Title: Bordetella pertussis Amino acid-binding periplasmic protein (BP0558)

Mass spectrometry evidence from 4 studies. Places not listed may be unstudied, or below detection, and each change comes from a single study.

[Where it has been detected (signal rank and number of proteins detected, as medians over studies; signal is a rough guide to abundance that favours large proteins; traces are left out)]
cultured cells [no. 500 of 1500 (4 studies, 190 to 750)]

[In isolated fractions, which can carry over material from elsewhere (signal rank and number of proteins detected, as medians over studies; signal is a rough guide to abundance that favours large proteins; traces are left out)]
cultured cells, culture medium [no. 88 of 710 (1 study)]

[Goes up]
TCA-precipitated culture supernatant of Bordetella pertussis Tohama I grown in Stainer-Scholte medium | JN1 rplN 5'-UTR mutant vs wild type | 1.7-fold (n=3)

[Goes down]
Bordetella pertussis Tohama I cultured in Steiner-Scholte medium | hfq deletion vs wild type, both in iron-depleted medium | 3.3-fold (n=4)
Bordetella pertussis Tohama I cultured in Steiner-Scholte medium | iron-depleted vs iron-replete medium, hfq mutant | 3-fold (n=4)